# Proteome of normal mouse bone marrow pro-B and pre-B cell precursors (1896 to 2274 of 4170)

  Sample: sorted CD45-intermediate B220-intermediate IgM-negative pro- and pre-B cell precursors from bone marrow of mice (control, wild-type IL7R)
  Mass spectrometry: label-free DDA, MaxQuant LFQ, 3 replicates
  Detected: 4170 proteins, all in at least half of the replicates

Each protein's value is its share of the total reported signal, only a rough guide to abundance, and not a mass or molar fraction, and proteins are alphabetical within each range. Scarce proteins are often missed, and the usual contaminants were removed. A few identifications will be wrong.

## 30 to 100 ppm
Aak1; Acbd3; Aco1; Acot7; Acot9/Acot10; Actr1b; Adi1; Adprs; Agps; Ahcyl1; Akap13; Alad.
Anapc7; Ankle2; Anxa5; Ap3m1; Apip; Apmap; Arap1; Arfgap2; Arhgap15; Arhgap27; Arhgap30; Arhgef7.
Arl6ip5; Armt1; Arpc1a; As3mt; Ash2l; Atad2; Atf7ip; Atl2; Atp1b3; Atp6v1c1; Atp6v1e1; Atp6v1g1.
Atp6v1h; Aurkb; Bacc1; Bag1; Bcat2; Bcl2l13; Blk; Bola1; Brcc3; Brd7; Brix1; Bst1.
Capn1; Casp2; Cast; Cbl; Ccdc124; Ccnt1; Cd37; Cdc16; Cdipt; Cdk13; Cdk9; Cep43.
Cetn2; Cfdp1; Chil3; Chmp1b1/Chmp1b2; Ciao1; Cirbp; Clec2d; Clip1; Clpx; Cluh; Cmtr1; Coq6.
Cpsf7; Csnk1a1; Csnk2a2; Ctdspl2; Ctsa; Ctsb; Ctsc; Cwc22; Cwc27; Cwf19l1; Cyb5a; Cyth1.
Dcaf7; Dcp1a; Dctn4; Dffa; Dhrs1; Dhx29; Dis3l2; Dnajb6; Dnajc11; Dnajc5; Dnmt3a; Dnph1.
Dntt; Dpy30; Drap1; Dsp; Dus3l; Eef1e1; Ehmt1; Ehmt2; Eif2b4; Eif4g3; Eloa; Elp3.
Emc8; Emsy; Ensa; Ep400; Epb41; Eps15; Exosc1; Exosc2; Exosc3; Exosc5; Exosc6; Exosc8.
Faf1; Fam98a; Fcho1; Fdxr; Foxo1; Ftsj3; Fxn; Fyn; Gak; Gid8; Gltp; Gorasp2.
Gpat3; Gpd2; Gphn; Gsdmd; Gtf3c4; Gusb; H2-Aa; Hars2; Heatr5b; Hectd1; Hibch; Hirip3.
Hsd17b11; Hsdl1; Ifi35; Ikbkb; Ilvbl; Impa2; Ints10; Ints4; Ints7; Ints9; Ipo11; Irf3.
Irgm1; Isy1; Isyna1; Itgb1; Jak1; Jakmip1; Kcnab2; Kgd4; Kif22; Klc1; Kpna1; Lamtor1.
Leo1; LRWD1; Lsm12; Ly9; Macf1; Mad1l1; Map1s; Mapkapk2; Mavs; Maz; Mbd2; Mcrip1.
Mdc1; Mdp1; Mecp2; Med6; Mepce; Mettl16; Mettl3; Mff; Mphosph10; Mpi; Mpo; Mpst.
Mrpl37; Mrps27; Msi2; Mtf2; Mtor; Mtx1; Myo9b; Nae1; Naxd; Naxe; Ncbp3; Ncor1.
Ndufa11; Ndufa2; Ndufa7; Ndufb3; Ndufb8; Ndufs8; Nedd4; Nek7; Nelfb; Nfatc2ip; Nit2; Nmi.
Nol6; Nomo1; Nop14; Nosip; Nrbp1; Nrf1; Nrm; Nt5c3b; Nubp2; Nudt16l1; Nup85; Ociad1.
Oga; Otud4; Paf1; Pak1ip1; Parn; Parp14; Parvg; Pcm1; Pdcd6; Pdlim5; Pelp1; Pepd.
Pex19; Pgam5; Pgm1; Pgm2; Pi4ka; Picalm; Pin4; Pip4k2b; Pitpnb; Plxnb2; Pnkp; Pole3.
Pou2af1; Ppa2; Ppme1; Ppp1r10; Ppp1r14b; Prorsd1; Prpf38a; Prpf38b; Psmd9; Psmg1; Ptpn11; Pum1.
Pum2; Pwp1; Pycr3; Rab35; Rab5a; Rabep2; Rad23a; Rag2; Rai1; Rasal3; Rassf2; Rbbp6.
Rbm19; Rbm28; Rbm38/Rbm24; Rbm42; Rcor1; Rdh11; Rel; Rer1; Rhot1; Riox2; Rnf114; Rnf2.
Rock2; Rprd2; Rps6ka5; Rras2; Rsu1; Rtn3; S100a13; Saal1; Sap30bp; Sar1a; Sar1b; Scly.
Setd2; Shc1; Sirt7; Smap2; Snap23; Sord; Sp3; Spcs3; Spin1; Spn; Srp9; Srpra.
Ss18; Ssbp1; Ssu72; Stim1; Stoml2; Sts; Stx7; Syf2; Syne3; Tbcb; Terf2ip; Tex30.
Thoc3; Thoc6; Timm9; Tmed5; Tmem263; Tomm20; Tp53bp1; Tpd52; Tram1; Trim33; Trip13; Tsr1.
Tubgcp3; Txn2; Txndc12; Txndc17; Tyms; Uap1l1; Uba3; Ubap2; Ube2h; Ube2z; Ube4b; Ubfd1.
Ubl4a; Ubqln4; Ufc1; Ufd1; Unc93b1; Uqcr10; Usp19; Usp47; Utp14a; Utp15; Utp18; Utp20.
Vamp8; Vps29; Vrk3; Vta1; Wdr26; Wdr33; Wdr48; Wtap; Ybx3; Ylpm1; Yme1l1; Ythdc1.
Zc3h13; Zc3hc1; Zeb2; Zmiz1; Znf143; Zpr1; Zranb2.